CDC27 – Cell division cycle protein 27 homolog in Sus scrofa [A0A287B1H7]

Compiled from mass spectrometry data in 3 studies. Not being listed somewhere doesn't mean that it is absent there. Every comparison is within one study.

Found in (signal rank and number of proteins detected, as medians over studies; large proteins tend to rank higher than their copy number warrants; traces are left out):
- ileum | #1100 of 3300 (1 study)
- pituitary gland | #2700 of 6400 (1 study)
- pancreatic ductal organoids | #3300 of 8300 (1 study)